# Homo sapiens ACO1 Cytoplasmic aconitate hydratase (entries 1 to 283 of 1135)

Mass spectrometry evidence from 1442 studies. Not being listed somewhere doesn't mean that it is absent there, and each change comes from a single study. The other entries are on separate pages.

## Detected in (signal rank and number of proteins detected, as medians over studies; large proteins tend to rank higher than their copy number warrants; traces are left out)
- kidney tubulointerstitium | no. 120 of 6800 (1 study)
- kidney cortex | no. 95 of 3100 (3 studies, 87 to 600)
- adipocytes | no. 120 of 3700 (2 studies, 80 to 160)
- HCA2 fibroblasts | no. 96 of 2000 (1 study)
- intervertebral disc (Homo sapiens with Mycobacterium tuberculosis) | no. 84 of 1400 (1 study)
- intestinal epithelial cell monolayers | no. 200 of 5500 (1 study)
- kidney tubules | no. 190 of 5000 (1 study)
- retinal pigment epithelium | no. 230 of 7100 (1 study)
- subcutaneous adipose tissue | no. 150 of 3100 (4 studies, 80 to 480)
- liver | no. 190 of 4700 (21 studies, middle half 160 to 360)
- lymph node perfusate | no. 110 of 1500 (1 study)
- synovial membrane | no. 250 of 7000 (1 study)
- hepatocytes | no. 180 of 3500 (7 studies, 130 to 430)
- ABC-1 cells | no. 190 of 3300 (1 study)
- pericytes | no. 270 of 6500 (1 study)
- A549-hACE2 cells | no. 280 of 6700 (1 study)
- MRC-5 cells (Homo sapiens with Simian adenovirus Y25 with Severe acute respiratory syndrome coronavirus 2) | no. 260 of 5900 (1 study)
- pancreas | no. 210 of 3600 (6 studies, 120 to 850)
- kidney | no. 190 of 2700 (10 studies, middle half 150 to 270)
- HFFF2 cells | no. 300 of 6700 (1 study)
- primary hepatocytes | no. 260 of 4900 (3 studies, 240 to 290)
- oocytes | no. 160 of 1900 (1 study)
- A549-hACE2 cells (Homo sapiens with Severe acute respiratory syndrome coronavirus 2) | no. 300 of 6700 (1 study)
- left atrium | no. 270 of 5300 (1 study)
- iris | no. 200 of 2800 (1 study)
- cervical squamous cell carcinoma cells | no. 300 of 6300 (1 study)
- visceral adipose tissue | no. 180 of 2300 (3 studies, 120 to 270)
- Tig120 fibroblasts | no. 230 of 3500 (1 study)
- right atrium | no. 280 of 5200 (2 studies, 270 to 290)
- pericytes (Homo sapiens with Human immunodeficiency virus 1 with Severe acute respiratory syndrome coronavirus 2) | no. 310 of 6500 (1 study)
- intervertebral disc | no. 150 of 1400 (1 study)
- adrenal medulla | no. 200 of 2400 (1 study)
- giant cell tumor of bone cells | no. 330 of 7000 (1 study)
- A-498 cells | no. 340 of 7400 (1 study)
- testis | no. 250 of 3900 (2 studies, 110 to 400)
- MDA-MB-231-LM2 cells | no. 310 of 5600 (1 study)
- bile | no. 190 of 2000 (2 studies, 180 to 200)
- jejunal enterocytes | no. 340 of 6200 (1 study)
- H226 cells | no. 240 of 3100 (1 study)
- placenta barrier model | no. 370 of 7000 (1 study)
- iPSC-derived retinal pigment epithelium | no. 390 of 7600 (1 study)
- HCCLM3 cells | no. 350 of 5800 (1 study)
- jejunal mucosa | no. 370 of 6400 (1 study)
- pericytes (Homo sapiens with Severe acute respiratory syndrome coronavirus 2) | no. 380 of 6500 (1 study)
- exocrine pancreas | no. 370 of 5800 (2 studies, 260 to 480)
- HK-2 cells (Homo sapiens with Severe acute respiratory syndrome coronavirus 2) | no. 320 of 4300 (1 study)
- olfactory neuroepithelial cells | no. 260 of 2900 (1 study)
- adrenal gland | no. 390 of 6300 (3 studies, 350 to 1200)
- HFFF2 cells (Homo sapiens with Human betaherpesvirus 5) | no. 410 of 6800 (1 study)
- osteoblasts | no. 420 of 7100 (1 study)
- OKF6/TERT1 cells | no. 330 of 4100 (1 study)
- low-grade serous ovarian cancer cells | no. 300 of 3400 (1 study)
- pleura | no. 400 of 5500 (1 study)
- heart left ventricle | no. 300 of 3100 (5 studies, 170 to 910)
- myospheres | no. 270 of 2500 (1 study)
- TT cells | no. 490 of 8100 (1 study)
- enteroids | no. 440 of 6300 (1 study)
- BT-549 cells | no. 420 of 5900 (4 studies, 380 to 1900)
- WI-38 cells | no. 280 of 2500 (1 study)
- liver perfusate | no. 73 of 170 (1 study)
- pancreatic neuroendocrine neoplasm | no. 470 of 7000 (1 study)
- fibroblasts (Homo sapiens with Murine respirovirus) | no. 490 of 7300 (1 study)
- stem cell-derived cardiomyocyte aggregates | no. 360 of 4000 (1 study)
- right ventricle myocardium | no. 300 of 2600 (1 study)
- intestinal organoid monolayers (Homo sapiens with microbial community) | no. 460 of 6300 (1 study)
- left ventricle | no. 420 of 5000 (5 studies, 210 to 600)
- pancreatic islets | no. 400 of 4700 (3 studies, 300 to 1100)
- hepatocyte spheroids | no. 340 of 3200 (3 studies, 280 to 440)
- cancer-associated fibroblasts | no. 490 of 6700 (2 studies, 290 to 680)
- PNT1A cells | no. 430 of 5300 (1 study)
- nasal mucosa | no. 380 of 4000 (1 study)
- left ventricle myocardium | no. 320 of 2700 (2 studies, 210 to 420)
- mammary gland | no. 190 of 950 (1 study)
- endothelial cells | no. 400 of 4300 (1 study)
- tubulointerstitium | no. 220 of 1300 (1 study)
- choroid plexus organoids | no. 500 of 6300 (1 study)
- SNU-423 cells | no. 510 of 6600 (1 study)
- mesenchymal stem cells | no. 500 of 6300 (3 studies, 490 to 1500)
- rectal cancer | no. 400 of 4000 (1 study)
- exocrine pancreas parenchyma | no. 320 of 2500 (1 study)
- metastatic pancreatic ductal adenocarcinoma tumor | no. 540 of 7000 (1 study)
- LS180 cells | no. 680 of 11000 (1 study)
- SNU-387 cells | no. 520 of 6300 (2 studies, 81 to 960)
- pancreatic stellate cells | no. 430 of 4200 (1 study)
- 1321N1 cells | no. 690 of 11000 (1 study)
- HEL92.1.7 cells | no. 510 of 5800 (1 study)
- lentoid bodies | no. 630 of 8700 (1 study)
- ileum | no. 400 of 3500 (1 study)
- endometrium | no. 430 of 4000 (1 study)
- HUVEC-CS cells | no. 530 of 5900 (1 study)
- HFFF-TERT fibroblasts (Homo sapiens with human cytomegalovirus) | no. 520 of 5800 (1 study)
- Panc 10.05 cells | no. 520 of 5500 (1 study)
- NCI-H1568 cells | no. 600 of 7200 (1 study)
- GSC456 glioblastoma stem cells | no. 600 of 7000 (1 study)
- Huh1 cells | no. 550 of 5900 (2 studies, 350 to 740)
- medulloblastoma | no. 630 of 7700 (2 studies, 620 to 630)
- iPSC-derived neural cells | no. 650 of 8300 (1 study)
- medulloblastoma tumor | no. 650 of 8300 (1 study)
- DU145 cells | no. 570 of 6200 (2 studies, 530 to 600)
- trophectoderm stem cells | no. 400 of 3000 (1 study)
- cortical organoids | no. 510 of 4900 (4 studies, 240 to 870)
- kidney tubular epithelial cells | no. 700 of 9200 (1 study)
- small intestine epithelium | no. 220 of 890 (1 study)
- HFFF-TERT fibroblasts (Homo sapiens with Human betaherpesvirus 5) | no. 610 of 7000 (2 studies, 260 to 970)
- left atrial appendage | no. 340 of 2200 (1 study)
- U1 cells (Homo sapiens with Human immunodeficiency virus 1) | no. 600 of 6400 (1 study)
- dermal interstitial fluid | no. 270 of 1300 (1 study)
- MNT-1 cells | no. 570 of 5800 (2 studies, 470 to 670)
- cartilage chondrocytes | no. 420 of 3100 (1 study)
- OECM-1 cells | no. 620 of 6700 (1 study)
- pancreatic tumor | no. 670 of 7600 (3 studies, 460 to 670)
- BJ-5ta cells | no. 620 of 6400 (1 study)
- H1792 cells | no. 420 of 2900 (1 study)
- KM12L4a cells | no. 580 of 5600 (1 study)
- A549 cells (Homo sapiens with Simian adenovirus Y25 with Severe acute respiratory syndrome coronavirus 2) | no. 620 of 6400 (1 study)
- interventricular septum | no. 580 of 5400 (1 study)
- AsPC-1 cells | no. 500 of 4000 (3 studies, 480 to 1300)
- synovial fibroblasts | no. 610 of 6000 (1 study)
- articular chondrocytes | no. 680 of 7200 (1 study)
- ovarian carcinoma | no. 530 of 4400 (1 study)
- prostate | no. 410 of 2500 (4 studies, 280 to 1100)
- colon mucosa | no. 490 of 3700 (4 studies, 360 to 620)
- 143B cells | no. 540 of 4500 (1 study)
- NCI-H929 cells | no. 750 of 8500 (1 study)
- bone marrow plasma cells | no. 580 of 4900 (2 studies, 480 to 670)
- tumor pericytes | no. 620 of 5600 (1 study)
- Caco-2 cells (Homo sapiens with Severe acute respiratory syndrome coronavirus 2) | no. 590 of 5100 (4 studies, 360 to 700)
- lung microvascular endothelial cells | no. 560 of 4600 (1 study)
- tumor | no. 660 of 6200 (1 study)
- HFFF-TERT fibroblasts | no. 690 of 6900 (2 studies, 660 to 720)
- hTERT RPE-1 cells | no. 710 of 7100 (3 studies, 460 to 1200)
- breast | no. 430 of 2600 (5 studies, 260 to 560)
- DKFZ-BT66 cells | no. 640 of 5700 (1 study)
- A549 cells (Homo sapiens with Influenza B virus) | no. 610 of 5300 (1 study)
- U-87 MG cells | no. 610 of 5200 (4 studies, 230 to 1200)
- ovarian clear cell carcinoma cells | no. 660 of 6100 (1 study)
- H441 cells | no. 740 of 7600 (3 studies, 450 to 1900)
- jejunal enteroids | no. 700 of 6700 (1 study)
- metastatic tumor | no. 390 of 2100 (1 study)
- meningioma | no. 340 of 1600 (2 studies, 230 to 460)
- thoracic aorta | no. 710 of 6800 (1 study)
- A549 cells (Homo sapiens with Influenza A virus) | no. 720 of 7100 (4 studies, 620 to 1200)
- mitral valve | no. 470 of 3000 (1 study)
- premotor cortex | no. 520 of 3700 (1 study)
- cardiac fibroblasts | no. 490 of 3200 (2 studies, 420 to 560)
- LM3 cells | no. 630 of 5300 (1 study)
- LS1034 cells | no. 770 of 7900 (1 study)
- hCMEC/D3 cells | no. 650 of 5500 (2 studies, 180 to 1100)
- prostate tumor orthograft (Homo sapiens with Mus musculus) | no. 480 of 3000 (1 study)
- SUM159PT cells | no. 660 of 5600 (5 studies, 290 to 1900)
- prefrontal cortex | no. 630 of 5100 (2 studies, 360 to 890)
- skin | no. 520 of 3400 (11 studies, middle half 350 to 1100)
- cholangiocytes | no. 760 of 7500 (1 study)
- HepAD38 cells | no. 580 of 4400 (1 study)
- HFFF-TERT fibroblasts (Homo sapiens with Vaccinia virus) | no. 740 of 6900 (2 studies, 680 to 790)
- colon submucosa/wall | no. 490 of 3000 (1 study)
- iPSC-derived neuronal cells | no. 780 of 7600 (1 study)
- C-28/I2 cells | no. 560 of 3800 (1 study)
- EBC-1 cells | no. 760 of 7100 (1 study)
- GP2d cells | no. 720 of 6200 (1 study)
- IMR-90 cells | no. 790 of 7500 (1 study)
- osteosarcoma cells | no. 770 of 7100 (1 study)
- WPMY-1 cells | no. 500 of 3100 (1 study)
- valve interstitial cells | no. 800 of 7600 (1 study)
- 1BR3-hTERT cells | no. 790 of 7400 (1 study)
- uterine fluid | no. 450 of 2400 (1 study)
- dermal lymphatic endothelial cells | no. 630 of 4600 (1 study)
- A673 cells | no. 710 of 5900 (2 studies, 580 to 830)
- SiHa cells (Homo sapiens with Human papillomavirus type 16) | no. 580 of 3900 (1 study)
- brain microvascular endothelial cells | no. 640 of 4900 (5 studies, 550 to 1500)
- renal proximal tubular epithelial cells | no. 800 of 7500 (1 study)
- hepatic progenitor cells | no. 540 of 3400 (1 study)
- Caki-1 cells | no. 390 of 1700 (2 studies, 320 to 460)
- Ewing sarcoma cells | no. 800 of 7300 (1 study)
- OE33 cells | no. 630 of 4600 (2 studies, 610 to 650)
- liver spheroids | no. 570 of 3700 (2 studies, 560 to 580)
- triple-negative breast cancer cells | no. 450 of 2300 (1 study)
- skeletal muscle fibers | no. 450 of 2300 (4 studies, 430 to 640)
- renal proximal tubular epithelial cells (Homo sapiens with BK polyomavirus) | no. 820 of 7500 (1 study)
- blood outgrowth endothelial cells | no. 870 of 8300 (1 study)
- cancer cell lines | no. 790 of 6900 (2 studies, 600 to 990)
- A549 cells (Homo sapiens with Severe acute respiratory syndrome coronavirus 2) | no. 610 of 4100 (4 studies, 470 to 1000)
- colorectal tumor | no. 610 of 4000 (5 studies, 450 to 1000)
- SNU-C5 cells (Homo sapiens with Escherichia coli) | no. 920 of 9100 (1 study)
- cultured adipocytes | no. 740 of 6000 (1 study)
- colon organoids | no. 560 of 3300 (3 studies, 350 to 1600)
- stem cell-derived cerebral organoids | no. 720 of 5600 (1 study)
- myocardium | no. 520 of 2800 (1 study)
- bladder cancer cell lines | no. 680 of 4900 (1 study)
- Calu-3 cells (Homo sapiens with Severe acute respiratory syndrome coronavirus 2) | no. 850 of 7400 (4 studies, 340 to 1500)
- K029A cells | no. 800 of 6600 (1 study)
- NUGC cells | no. 470 of 2200 (1 study)
- lung adenocarcinoma cells | no. 740 of 5600 (3 studies, 550 to 1400)
- blood | no. 460 of 2200 (2 studies, 310 to 610)
- urothelial tumor cells | no. 600 of 3700 (1 study)
- mature scar | no. 370 of 1400 (1 study)
- A549 cells | no. 780 of 6200 (31 studies, middle half 580 to 1000)
- BxPC-3 cells | no. 580 of 3300 (3 studies, 540 to 850)
- SNU-C5 cells | no. 890 of 8000 (1 study)
- glomeruli | no. 630 of 3800 (2 studies, 560 to 700)
- colorectal adenoma | no. 740 of 5200 (2 studies, 680 to 800)
- cardiac endothelial cells | no. 940 of 8400 (1 study)
- QH cells | no. 610 of 3500 (1 study)
- type 2 skeletal muscle fibers | no. 450 of 1900 (1 study)
- HUVEC | no. 800 of 6000 (7 studies, 360 to 1500)
- lung tumor | no. 710 of 4700 (5 studies, 280 to 1200)
- CFPAC-1 cells | no. 490 of 2300 (1 study)
- retina | no. 660 of 4100 (2 studies, 620 to 710)
- aortic endothelial cells | no. 810 of 6100 (2 studies, 750 to 880)
- dental pulp stem cells | no. 690 of 4400 (1 study)
- infrarenal aorta | no. 510 of 2300 (1 study)
- Caco-2 cells | no. 730 of 4900 (6 studies, 340 to 1300)
- fibroblasts (Homo sapiens with Human betaherpesvirus 5) | no. 870 of 6900 (1 study)
- colon goblet cells | no. 860 of 6800 (1 study)
- NALM-6 cells | no. 950 of 8100 (1 study)
- MelJuSo cells | no. 750 of 5000 (2 studies, 250 to 1200)
- LM2 cells | no. 910 of 7400 (1 study)
- OV81.2 cells | no. 900 of 7200 (1 study)
- type 1 skeletal muscle fibers | no. 460 of 1900 (1 study)
- KGN cells | no. 680 of 4100 (3 studies, 590 to 1500)
- skeletal muscle myotubes | no. 620 of 3400 (2 studies, 320 to 930)
- foreskin fibroblasts | no. 580 of 3000 (3 studies, 410 to 1300)
- granulosa cells | no. 670 of 4000 (4 studies, 590 to 950)
- glioblastoma tumor | no. 600 of 3100 (1 study)
- liver endothelial cells | no. 980 of 8400 (1 study)
- iPSC-derived microglia | no. 860 of 6500 (3 studies, 730 to 1800)
- Hs68 cells | no. 360 of 1200 (1 study)
- SGBS preadipocytes | no. 550 of 2600 (1 study)
- ileal surface epithelium | no. 350 of 1100 (1 study)
- 3D bone model | no. 620 of 3300 (1 study)
- MOLT-4 cells | no. 810 of 5600 (2 studies, 580 to 1000)
- iPSC-derived cardiomyocytes | no. 850 of 6100 (6 studies, 480 to 2200)
- platelets | no. 620 of 3300 (6 studies, 540 to 920)
- BJ fibroblasts | no. 540 of 2500 (1 study)
- KBM-7 cells | no. 950 of 7500 (1 study)
- midbrain organoids | no. 720 of 4400 (2 studies, 590 to 860)
- colon | no. 720 of 4300 (9 studies, middle half 490 to 790)
- fibroblasts (Homo sapiens with human cytomegalovirus) | no. 890 of 6600 (1 study)
- LNCaP AI cells | no. 900 of 6700 (1 study)
- PSN1 cells | no. 1000 of 8900 (1 study)
- podocytes | no. 570 of 2700 (2 studies, 290 to 850)
- blood platelets | no. 560 of 2600 (4 studies, 110 to 680)
- RPE1 cells | no. 610 of 3000 (5 studies, 470 to 640)
- HEK293 Flp-In cells | no. 1000 of 8400 (1 study)
- ovarian tumor | no. 950 of 7300 (3 studies, 640 to 1500)
- urothelial tumoroids | no. 690 of 3800 (1 study)
- glomerulus | no. 480 of 1900 (3 studies, 190 to 510)
- HPAC cells | no. 730 of 4300 (2 studies, 680 to 780)
- U2OS cells | no. 790 of 4800 (20 studies, middle half 510 to 1100)
- AC16 cells (Homo sapiens with Severe acute respiratory syndrome coronavirus 2) | no. 750 of 4400 (1 study)
- imBMEP-A cells | no. 680 of 3500 (1 study)
- gingival fibroblasts (Homo sapiens with Human alphaherpesvirus 1) | no. 830 of 5200 (1 study)
- T24 cells | no. 760 of 4400 (4 studies, 240 to 1300)
- luminal progenitor cells | no. 880 of 5800 (1 study)
- MDA-MB-231 cells | no. 750 of 4200 (39 studies, middle half 470 to 1100)
- cerebral cortex | no. 860 of 5500 (5 studies, 650 to 1600)
- Hep3B2.1-7 cells | no. 940 of 6600 (1 study)
- melanoma | no. 990 of 7300 (3 studies, 580 to 1300)
- heart | no. 610 of 2800 (5 studies, 450 to 1200)
- 2-cell embryo | no. 910 of 6100 (1 study)
- meninges | no. 620 of 2800 (2 studies, 560 to 670)
- UM-UC-3 cells | no. 750 of 4100 (2 studies, 530 to 980)
- germinal vesicle oocytes | no. 910 of 6000 (1 study)
- HFF-1 cells | no. 810 of 4700 (4 studies, 710 to 1000)
- pancreatic stroma | no. 530 of 2000 (1 study)
- urinary bladder | no. 660 of 3100 (2 studies, 500 to 820)
- peritoneum | no. 210 of 320 (1 study)
- carotid artery | no. 550 of 2200 (1 study)
- breast milk | no. 260 of 460 (1 study)
- KM12C cells | no. 980 of 6800 (1 study)
- sonicate fluid | no. 520 of 1900 (2 studies, 360 to 680)
- HepaRG cells | no. 570 of 2200 (3 studies, 340 to 620)
- MRC-5 cells | no. 720 of 3500 (3 studies, 230 to 770)
- mesangial cells | no. 1000 of 6800 (1 study)
- neural progenitor cells | no. 980 of 6500 (4 studies, 680 to 2300)
- mammary epithelial and breast cancer cell lines | no. 800 of 4300 (1 study)
- RPTEC/TERT1 cells | no. 630 of 2700 (1 study)
- RC-K8 cells | no. 1100 of 7800 (1 study)
- Ewing sarcoma xenograft tumors (Homo sapiens with Mus musculus) | no. 920 of 5600 (1 study)
- RKO cells | no. 920 of 5600 (8 studies, middle half 780 to 1100)
- H9 embryonic stem cells | no. 830 of 4600 (1 study)
- lung endothelial cells | no. 1100 of 8500 (1 study)
- HT-1080 cells | no. 870 of 5000 (5 studies, 670 to 1500)